# purA (Adenylosuccinate synthetase) in Bacteroides thetaiotaomicron

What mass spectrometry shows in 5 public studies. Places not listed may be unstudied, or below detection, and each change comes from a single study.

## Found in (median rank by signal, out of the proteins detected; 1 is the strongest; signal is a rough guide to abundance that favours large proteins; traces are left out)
cultured cells: no. 220 of 1900 (4 studies, 82 to 300)
cultured cells (Bacteroides thetaiotaomicron with Agathobacter rectalis): no. 250 of 2000 (1 study)

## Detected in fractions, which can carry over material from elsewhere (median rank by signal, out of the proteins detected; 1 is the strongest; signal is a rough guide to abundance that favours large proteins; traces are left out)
cultured cells, membranes: no. 940 of 3200 (1 study)

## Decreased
egg-white protein vs glucose as sole carbon source, in Bacteroides thetaiotaomicron VPI-5482 cultures in minimal medium: 1.9× (n=3)
mucin vs glucose as sole carbon source, in Bacteroides thetaiotaomicron VPI-5482 cultures in minimal medium: 1.6× (n=3)
soy protein vs glucose as sole carbon source, in Bacteroides thetaiotaomicron VPI-5482 cultures in minimal medium: 1.9× (n=3)